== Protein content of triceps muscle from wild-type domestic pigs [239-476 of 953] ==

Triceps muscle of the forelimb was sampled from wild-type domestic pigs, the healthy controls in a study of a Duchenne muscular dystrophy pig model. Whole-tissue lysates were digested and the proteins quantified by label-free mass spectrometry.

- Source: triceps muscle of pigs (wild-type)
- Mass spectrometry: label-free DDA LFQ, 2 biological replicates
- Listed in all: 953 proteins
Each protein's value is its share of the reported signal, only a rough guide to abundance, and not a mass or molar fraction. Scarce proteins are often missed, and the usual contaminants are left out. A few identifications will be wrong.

239. XP_005655336.1 – very long-chain specific acyl-CoA dehydrogenase, mitochondrial isoform X3 — 72 ppm
240. XP_020922086.1 – protein disulfide-isomerase — 72 ppm
241. XP_020945969.1 – guanylate-binding protein 7 — 72 ppm, found in 1 of 2
242. RPLP1 – Large ribosomal subunit protein P1 — 71 ppm
243. XP_001927830.4 – 78 kDa glucose-regulated protein isoform X2 — 70 ppm
244. NP_001231460.1 – thioredoxin-dependent peroxide reductase, mitochondrial — 69 ppm
245. XP_003127335.2 – sarcoplasmic reticulum histidine-rich calcium-binding protein — 69 ppm
246. CAPN3 – Calpain-3 — 69 ppm
247. XP_020940122.1 – laminin subunit alpha-2 — 69 ppm
248. SAR1B – Small COPII coat GTPase SAR1B — 68 ppm
249. RNH1 – Ribonuclease inhibitor — 68 ppm
250. NP_001231568.1 – histidine-rich glycoprotein precursor — 68 ppm
251. XP_020954051.1 – protein NDRG2 isoform X2 — 68 ppm
252. XP_020954088.1 – histone H1.1 — 67 ppm
253. NP_001123432.1 – reticulon-2 — 66 ppm
254. NP_001231453.1 – fibrinogen gamma chain precursor — 66 ppm
255. RPSA – Small ribosomal subunit protein uS2 — 64 ppm
256. XP_003123039.1 – ATP synthase subunit delta, mitochondrial — 64 ppm
257. ESD – S-formylglutathione hydrolase — 64 ppm
258. NP_001139226.1 – telethonin — 63 ppm
259. ETFB – Electron transfer flavoprotein subunit beta — 63 ppm
260. NP_001177126.1 – NADH dehydrogenase — 63 ppm
261. XP_005667358.1 – acetyl-CoA acetyltransferase, mitochondrial isoform X1 — 63 ppm
262. XP_020955331.1 – serpin A3-8 — 63 ppm
263. NP_001165839.1 – cysteine and glycine-rich protein 3 — 62 ppm
264. XP_013836978.2 – kelch-like protein 40 — 62 ppm
265. XP_020931181.1 – calcium-binding mitochondrial carrier protein Aralar1 isoform X4 — 62 ppm
266. TPT1 – Translationally-controlled tumor protein — 62 ppm
267. COX5B – Cytochrome c oxidase subunit 5B, mitochondrial — 62 ppm
268. NP_001182041.1 – protein disulfide-isomerase A3 precursor — 61 ppm
269. XP_020922744.1 – pyridoxine-5-phosphate oxidase isoform X1 — 61 ppm
270. XP_003125491.1 – cytochrome c1, heme protein, mitochondrial — 60 ppm
271. NP_001231795.1 – 60S acidic ribosomal protein P2 — 60 ppm
272. XP_020919682.1 – heterogeneous nuclear ribonucleoprotein K isoform X2 — 59 ppm
273. XP_020921798.1 – rho GDP-dissociation inhibitor 1 isoform X2 — 58 ppm
274. NP_001231165.1 – SH3 domain-binding glutamic acid-rich protein — 57 ppm
275. APOA1 – Apolipoprotein A-I — 57 ppm
276. NP_001231061.1 – serpin H1 precursor — 56 ppm
277. XP_003124563.3 – elongation factor Tu, mitochondrial — 56 ppm
278. NP_001090937.1 – cytochrome c oxidase subunit NDUFA4 — 56 ppm
279. XP_001929155.3 – GMP reductase 1 isoform X2 — 56 ppm
280. XP_003134215.1 – NADH dehydrogenase — 56 ppm
281. XP_020928360.1 – GTP-binding nuclear protein Ran — 56 ppm
282. XP_020936016.1 – ubiquitin-like modifier-activating enzyme 1 — 55 ppm
283. SUCLG1 – Succinate--CoA ligase [ADP/GDP-forming] subunit alpha, mitochondrial — 54 ppm
284. XP_020929418.1 – nidogen-1 isoform X2 — 53 ppm
285. XP_020944163.1 – interferon-induced guanylate-binding protein 1 isoform X1 — 53 ppm, found in 1 of 2
286. XP_020936881.1 – 14 kDa phosphohistidine phosphatase isoform X8 — 53 ppm
287. LMCD1 – LIM and cysteine-rich domains protein 1 — 53 ppm
288. XP_020955153.1 – acyl-coenzyme A thioesterase 1-like — 52 ppm
289. XP_005668408.1 – periostin isoform X2 — 52 ppm
290. XP_020942022.1 – protein NipSnap homolog 2 — 52 ppm
291. XP_020957143.1 – fibrinogen alpha chain isoform X2 — 51 ppm
292. XP_005666120.1 – heat shock protein HSP 90-beta isoform X1 — 51 ppm
293. XP_020929117.1 – BAG family molecular chaperone regulator 3 — 51 ppm
294. XP_020955873.1 – adenylyl cyclase-associated protein 2 — 50 ppm
295. XP_020939716.1 – perilipin-4 isoform X3 — 50 ppm
296. XP_020942945.1 – MICOS complex subunit MIC60 isoform X6 — 50 ppm
297. XP_020928151.1 – myopalladin isoform X1 — 49 ppm
298. XP_020927108.1 – ATP synthase-coupling factor 6, mitochondrial — 49 ppm
299. ACADM – Medium-chain specific acyl-CoA dehydrogenase, mitochondrial — 49 ppm
300. RACK1 – Small ribosomal subunit protein RACK1 — 49 ppm
301. XP_020952403.1 – peroxiredoxin-1 — 49 ppm
302. NP_001177104.1 – enoyl-CoA hydratase, mitochondrial — 48 ppm
303. NME2 – Nucleoside diphosphate kinase B — 48 ppm
304. XP_020934641.1 – heterogeneous nuclear ribonucleoproteins A2/B1 isoform X3 — 48 ppm
305. XP_005661752.1 – stress-70 protein, mitochondrial — 48 ppm
306. CAMK2D – Calcium/calmodulin-dependent protein kinase type II subunit delta — 48 ppm
307. PPP2R1A – Serine/threonine-protein phosphatase 2A 65 kDa regulatory subunit A alpha isoform — 47 ppm
308. XP_020925016.1 – cullin-associated NEDD8-dissociated protein 2 isoform X1 — 47 ppm
309. CFL1 – Cofilin-1 — 47 ppm
310. NP_001302675.1 – carbonyl reductase — 45 ppm
311. XP_020939854.1 – junctional sarcoplasmic reticulum protein 1 — 45 ppm
312. NP_001163988.1 – actin, alpha cardiac muscle 1 — 45 ppm
313. HMGB1 – High mobility group protein B1 — 45 ppm
314. NP_001172061.2 – leukotriene A-4 hydrolase — 44 ppm
315. XP_003127050.1 – cytochrome b-c1 complex subunit Rieske, mitochondrial — 44 ppm
316. CALR – Calreticulin — 44 ppm
317. XP_020923425.1 – mitochondrial 2-oxoglutarate/malate carrier protein isoform X1 — 43 ppm
318. XP_003355292.1 – ATP synthase F(0) complex subunit B1, mitochondrial — 43 ppm
319. XP_013854612.1 – four and a half LIM domains protein 3 isoform X1 — 43 ppm
320. ACY1 – Aminoacylase-1 — 43 ppm
321. NP_001116632.1 – prefoldin subunit 4 — 43 ppm, found in 1 of 2
322. HSP90B1 – Endoplasmin — 43 ppm
323. XP_003359054.1 – ES1 protein homolog, mitochondrial — 42 ppm
324. NP_001177161.2 – 2,4-dienoyl-CoA reductase, mitochondrial — 42 ppm
325. XP_003133833.1 – NADH dehydrogenase — 42 ppm
326. NP_001034835.1 – fatty acid-binding protein, epidermal — 42 ppm
327. NP_999159.1 – dihydrolipoyllysine-residue acetyltransferase component of pyruvate dehydrogenase complex, mitochondrial precursor — 42 ppm
328. CAT – Catalase — 42 ppm
329. XP_013849361.2 – spectrin alpha chain, non-erythrocytic 1 — 42 ppm
330. MT-CO2 – Cytochrome c oxidase subunit 2 — 41 ppm
331. XP_020957416.1 – PDZ and LIM domain protein 5 isoform X10 — 41 ppm
332. XP_020930365.1 – long-chain-fatty-acid--CoA ligase 1 isoform X1 — 41 ppm
333. DLST – Dihydrolipoyllysine-residue succinyltransferase component of 2-oxoglutarate dehydrogenase complex, mitochondrial — 41 ppm
334. XP_020932218.1 – carboxymethylenebutenolidase homolog isoform X1 — 41 ppm
335. NP_001020387.1 – histone H1.2-like protein — 41 ppm
336. XP_003130317.3 – laminin subunit beta-1 — 41 ppm
337. XP_020931439.1 – glycerol-3-phosphate dehydrogenase, mitochondrial isoform X3 — 41 ppm
338. XP_003481157.2 – glycerol-3-phosphate phosphatase — 41 ppm
339. XP_005656819.2 – acyl carrier protein, mitochondrial isoform X1 — 40 ppm
340. XP_020940888.1 – protein kinase C and casein kinase substrate in neurons protein 3 — 40 ppm
341. XP_003126608.2 – NADH dehydrogenase — 40 ppm
342. NP_001163991.1 – T-complex protein 1 subunit beta — 40 ppm
343. NP_001272902.1 – enoyl-CoA delta isomerase 1, mitochondrial — 40 ppm
344. NP_001191212.1 – 40S ribosomal protein S4, X isoform — 40 ppm
345. SDHB – Succinate dehydrogenase [ubiquinone] iron-sulfur subunit, mitochondrial — 40 ppm
346. XP_020931811.1 – obg-like ATPase 1 — 39 ppm
347. XP_020938530.1 – EH domain-containing protein 1 — 39 ppm
348. COX7A1 – Cytochrome c oxidase subunit 7A1, mitochondrial — 39 ppm
349. XP_003126523.1 – Y-box-binding protein 3 isoform X1 — 39 ppm
350. XP_020945990.1 – kynurenine--oxoglutarate transaminase 3 isoform X4 — 39 ppm
351. XP_013851496.2 – dysferlin — 39 ppm
352. XP_020932991.1 – isocitrate dehydrogenase — 39 ppm
353. XP_020947462.1 – nascent polypeptide-associated complex subunit alpha isoform X1 — 38 ppm
354. XP_020921708.1 – clathrin heavy chain 1 isoform X3 — 38 ppm
355. XP_005670765.1 – short-chain specific acyl-CoA dehydrogenase, mitochondrial isoform X1 — 38 ppm
356. ANXA1 – Annexin A1 — 38 ppm
357. XP_001927901.1 – UV excision repair protein RAD23 homolog B — 38 ppm
358. NP_001106913.1 – protein unc-45 homolog B — 38 ppm
359. TMSB4 – Thymosin beta-4 — 38 ppm
360. RPS12 – Small ribosomal subunit protein eS12 — 38 ppm
361. XP_020944416.1 – 14-3-3 protein zeta/delta isoform X1 — 37 ppm
362. XP_005669292.1 – dehydrogenase/reductase SDR family member 7C isoform X2 — 37 ppm
363. RPS3 – Small ribosomal subunit protein uS3 — 37 ppm
364. XP_003131408.3 – dual specificity protein phosphatase 3 — 37 ppm
365. NP_001231109.1 – T-complex protein 1 subunit gamma — 37 ppm
366. ATP5ME – ATP synthase F(0) complex subunit e, mitochondrial — 36 ppm
367. XP_003354827.1 – prenylcysteine oxidase 1 — 36 ppm
368. CAPN1 – Calpain-1 catalytic subunit — 36 ppm
369. ACADL – Long-chain specific acyl-CoA dehydrogenase, mitochondrial — 36 ppm
370. XP_005662305.1 – asporin isoform X1 — 36 ppm
371. XP_003135546.1 – isocitrate dehydrogenase — 35 ppm
372. NP_001124205.1 – adenylosuccinate lyase — 35 ppm
373. XP_005665516.1 – cytochrome b-c1 complex subunit 6, mitochondrial isoform X1 — 35 ppm, found in 1 of 2
374. XP_003481579.1 – hsc70-interacting protein — 35 ppm
375. XP_005662075.1 – T-complex protein 1 subunit zeta — 35 ppm
376. EEF1B – Elongation factor 1-beta — 35 ppm
377. RPL6 – Large ribosomal subunit protein eL6 — 34 ppm
378. XP_020926795.1 – 60S ribosomal protein L7a — 34 ppm
379. RPLP0 – Large ribosomal subunit protein uL10 — 34 ppm
380. XP_005659919.2 – 60S ribosomal protein L4 — 34 ppm
381. XP_003135174.1 – 3-hydroxyacyl-CoA dehydrogenase type-2 isoform X2 — 34 ppm
382. LAP3 – Cytosol aminopeptidase — 33 ppm
383. XP_003131576.3 – importin subunit beta-1 — 33 ppm
384. XP_003128108.1 – 40S ribosomal protein S8 — 33 ppm
385. NP_001172101.1 – ubiquinol-cytochrome c reductase binding protein — 33 ppm
386. NP_001230725.1 – NADH dehydrogenase — 33 ppm
387. NP_001231230.1 – importin-5 — 33 ppm
388. NP_001230356.1 – T-complex protein 1 subunit alpha — 33 ppm
389. C3 – Complement C3 — 33 ppm
390. XP_001927837.1 – annexin A7 isoform X2 — 33 ppm
391. XP_020947197.1 – myosin-9 — 33 ppm
392. XP_013835339.1 – voltage-dependent L-type calcium channel subunit beta-1 isoform X4 — 32 ppm
393. XP_020944979.1 – aspartyl/asparaginyl beta-hydroxylase isoform X6 — 32 ppm
394. XP_005670994.1 – catechol O-methyltransferase isoform X1 — 32 ppm
395. XP_005664319.2 – ubiquitin-conjugating enzyme E2 N — 32 ppm
396. VDAC3 – Non-selective voltage-gated ion channel VDAC3 — 32 ppm
397. XP_020933449.1 – carnitine O-acetyltransferase isoform X1 — 31 ppm
398. XP_001925705.4 – serine--tRNA ligase, cytoplasmic — 31 ppm
399. XP_020944406.1 – proteasome subunit alpha type-5 isoform X1 — 31 ppm
400. XP_003134775.1 – NADH dehydrogenase — 31 ppm
401. XP_020942457.1 – NADH dehydrogenase — 31 ppm
402. ATP5MF – ATP synthase F(0) complex subunit f, mitochondrial — 31 ppm
403. XP_020925395.1 – importin subunit alpha-3 isoform X2 — 31 ppm
404. NP_001231397.1 – proteasome subunit alpha type-4 — 31 ppm
405. XP_003353842.1 – stress-induced-phosphoprotein 1 — 30 ppm
406. XP_003355850.1 – ubiquinone biosynthesis protein COQ9, mitochondrial — 30 ppm
407. ATP1A2 – Sodium/potassium-transporting ATPase subunit alpha-2 — 30 ppm
408. XP_020945467.1 – protein S100-A1 isoform X2 — 30 ppm, found in 1 of 2
409. RPS28 – Small ribosomal subunit protein eS28 — 30 ppm
410. XP_020942455.1 – 40S ribosomal protein S2 — 29 ppm
411. XP_003354023.1 – guanidinoacetate N-methyltransferase isoform X9 — 29 ppm
412. FABP4 – Fatty acid-binding protein, adipocyte — 29 ppm
413. NP_001231282.1 – proteasome subunit beta type-1 — 29 ppm
414. EIF1B – Eukaryotic translation initiation factor 1b — 29 ppm
415. CAPNS1 – Calpain small subunit 1 — 29 ppm
416. XP_020921780.1 – glyoxylate reductase/hydroxypyruvate reductase — 28 ppm
417. TXN – Thioredoxin — 28 ppm
418. XP_003131575.2 – puromycin-sensitive aminopeptidase — 28 ppm
419. XP_005661680.1 – histidine triad nucleotide-binding protein 1 — 28 ppm, found in 1 of 2
420. XP_020956132.1 – serine/threonine-protein phosphatase 2B catalytic subunit alpha isoform isoform X4 — 28 ppm
421. NP_001172062.1 – ubiquitin-conjugating enzyme E2 L3 — 28 ppm
422. SERPINA1 – Alpha-1-antitrypsin — 28 ppm
423. NP_001231917.1 – NADH dehydrogenase — 28 ppm
424. XP_020926897.1 – fragile X mental retardation syndrome-related protein 1 isoform X1 — 28 ppm
425. NP_001132944.1 – proteasome subunit alpha type-6 — 28 ppm
426. XP_001926332.2 – short/branched chain specific acyl-CoA dehydrogenase, mitochondrial — 28 ppm
427. XP_020944244.1 – 60S ribosomal protein L30 isoform X1 — 28 ppm
428. MSN – Moesin — 27 ppm
429. XP_020920811.1 – importin subunit alpha-4 isoform X3 — 27 ppm
430. XP_020937483.1 – troponin T, fast skeletal muscle isoform X32 — 27 ppm, found in 1 of 2
431. XP_013852024.1 – cytochrome c oxidase subunit 6C isoform X1 — 27 ppm
432. NP_001161110.1 – 3-ketoacyl-CoA thiolase, mitochondrial — 27 ppm
433. STAT1 – Signal transducer and activator of transcription 1 — 27 ppm, found in 1 of 2
434. XP_005667226.2 – mth938 domain-containing protein — 27 ppm
435. NP_999423.2 – cAMP-dependent protein kinase type II-alpha regulatory subunit — 26 ppm
436. XP_020927281.1 – programmed cell death 6-interacting protein isoform X2 — 26 ppm
437. RPL22 – Large ribosomal subunit protein eL22 — 26 ppm
438. NP_001230144.1 – exportin-2 — 26 ppm, found in 1 of 2
439. XP_020922253.1 – collagen alpha-1(XV) chain — 25 ppm
440. NP_001093658.1 – calpain-2 catalytic subunit — 25 ppm
441. NP_001230485.1 – prohibitin-2 — 25 ppm
442. RPS17 – Small ribosomal subunit protein eS17 — 25 ppm
443. XP_020950359.1 – 60S ribosomal protein L18 — 25 ppm
444. NP_001231066.1 – ATP synthase subunit g, mitochondrial — 25 ppm
445. NP_001107756.1 – 60S ribosomal protein L5 — 25 ppm
446. XP_003355965.1 – flavin reductase (NADPH) — 25 ppm
447. NP_001090944.2 – NADH dehydrogenase — 25 ppm
448. XP_003129916.2 – heat shock protein beta-2 — 25 ppm
449. XP_005662840.1 – 40S ribosomal protein S7 — 25 ppm
450. XP_020934876.1 – 3-hydroxyisobutyrate dehydrogenase, mitochondrial — 24 ppm
451. MYL6 – Myosin light polypeptide 6 — 24 ppm
452. RPS16 – Small ribosomal subunit protein uS9 — 24 ppm
453. XP_020942490.1 – hydroxyacylglutathione hydrolase, mitochondrial isoform X8 — 24 ppm
454. OXCT1 – Succinyl-CoA:3-ketoacid coenzyme A transferase 1, mitochondrial — 24 ppm
455. XP_003124794.2 – elongin-B — 24 ppm
456. XP_005660499.1 – 60S ribosomal protein L12 — 24 ppm
457. XP_020933357.1 – cardiomyopathy-associated protein 5 isoform X1 — 24 ppm
458. XP_013848230.2 – acylphosphatase-2 isoform X1 — 24 ppm
459. NP_001230274.1 – 60S ribosomal protein L13 — 23 ppm
460. XP_020927370.1 – protein-cysteine N-palmitoyltransferase HHAT-like protein isoform X3 — 23 ppm
461. XP_003123013.1 – proteasome subunit alpha type-1 — 23 ppm
462. RPS20 – Small ribosomal subunit protein uS10 — 23 ppm
463. XP_003125148.1 – T-complex protein 1 subunit delta — 23 ppm
464. XP_003129968.1 – 40S ribosomal protein S25 — 23 ppm
465. XP_005661458.2 – NADH dehydrogenase — 23 ppm
466. NP_999472.1 – 10 kDa heat shock protein, mitochondrial — 23 ppm
467. DHDH – Trans-1,2-dihydrobenzene-1,2-diol dehydrogenase — 23 ppm
468. XP_020948034.1 – pregnancy zone protein — 23 ppm, found in 1 of 2
469. XP_020940689.1 – synaptopodin — 23 ppm
470. XP_020940687.1 – 40S ribosomal protein S14 — 22 ppm
471. XP_013851951.1 – NADH dehydrogenase — 22 ppm
472. XP_020951792.1 – myosin regulatory light chain 12B — 22 ppm
473. XP_020955494.1 – histone H1.5 — 22 ppm
474. XP_020951192.1 – myomesin-3 isoform X1 — 22 ppm
475. XP_013834051.1 – 60S ribosomal protein L9 isoform X1 — 22 ppm
476. XP_003481921.1 – 40S ribosomal protein S19 isoform X2 — 21 ppm